**GSTK1 (Glutathione S-transferase kappa) in Bos taurus [F1MRG0]**

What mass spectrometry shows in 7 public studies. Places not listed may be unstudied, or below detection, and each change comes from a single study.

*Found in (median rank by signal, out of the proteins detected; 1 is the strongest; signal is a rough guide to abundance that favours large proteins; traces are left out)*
* kidney	rank 630 of 5200 (1 study)
* submandibular gland	rank 1300 of 3100 (1 study)
* testis	rank 2200 of 4400 (1 study)
* anterior pituitary	rank 2300 of 3800 (1 study)
* arcuate nucleus	rank 2800 of 4300 (1 study)
* granulosa cells	rank 2700 of 4100 (1 study)

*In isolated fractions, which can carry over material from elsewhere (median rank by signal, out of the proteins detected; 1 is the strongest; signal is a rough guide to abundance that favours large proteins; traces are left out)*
* heart, mitochondria	rank 470 of 3500 (1 study)